## groES (Co-chaperonin GroES), Staphylococcus aureus

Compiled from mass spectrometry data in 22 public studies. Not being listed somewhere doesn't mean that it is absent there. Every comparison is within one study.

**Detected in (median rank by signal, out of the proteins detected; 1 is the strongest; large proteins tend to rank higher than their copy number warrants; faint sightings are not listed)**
  cultured cells: no. 320 of 1400 (18 studies, middle half 180 to 500)

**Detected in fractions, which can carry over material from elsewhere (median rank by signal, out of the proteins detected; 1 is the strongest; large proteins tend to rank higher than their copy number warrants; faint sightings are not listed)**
  cultured cells, culture medium: no. 130 of 950 (2 studies, 100 to 160)
  cultured cells, cell surface: no. 140 of 540 (2 studies, 130 to 160)

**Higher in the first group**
  stationary phase vs exponential phase [Staphylococcus aureus NCTC8325 cultures in Mueller-Hinton broth]: 3.5-fold (n=4)
  monensin-resistant mutant 2 vs susceptible parent strain [Staphylococcus aureus USA300 JE2 strains grown in Mueller-Hinton broth]: 1.5-fold (n=2)
  3.13 µM I16 vs DMSO, exponential phase [Staphylococcus aureus NCTC 8325 cultures in exponential growth phase]: 1.6-fold (n=3)
  6 µM L15 (5 h) vs DMSO [Staphylococcus aureus USA300 Lac (JE2) cells]: 4.1-fold (n=4)
  16 h vs 3 h of growth [cells of Staphylococcus aureus USA300 LAC grown in TSB]: 1.9-fold (n=4)

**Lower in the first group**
  A549 cell infection environment vs TSB medium [ciprofloxacin-sensitive Staphylococcus aureus (strain NCTC 8325 background)]: 5.3-fold (n=3)
  ciprofloxacin-resistant vs ciprofloxacin-sensitive strain, both in TSB medium [ciprofloxacin-resistant Staphylococcus aureus (strain NCTC 8325 background) vs ciprofloxacin-sensitive Staphylococcus aureus (strain NCTC 8325 background)]: 2.4-fold (n=3)
  cefazolin (16 µg/mL) vs untreated [Staphylococcus aureus USA300 JE2 cultures in BHI broth]: 1.8-fold (n=3)
  growth in milk vs growth on BHI [Staphylococcus aureus JE2 (MRSA) cultures grown on agar]: 12-fold (n=5)
  growth in milk vs growth on bovine serum [Staphylococcus aureus JE2 (MRSA) cultures grown on agar]: 6.6-fold (n=5)

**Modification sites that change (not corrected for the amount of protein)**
  S29 phosphorylation (Q2FWN3): stp deletion vs wild type [Staphylococcus aureus cultures exposed to acidic DMEM]: 1.6-fold higher (n=4)
  T27 phosphorylation (Q2FWN3): stp deletion vs wild type [Staphylococcus aureus cultures exposed to acidic DMEM]: 6.3-fold higher (n=4)
  T27 phosphorylation (Q2FWN3): stp deletion vs wild type, both at pH 5.5 [Staphylococcus aureus NCTC 8325 cells]: 6-fold higher (n=4)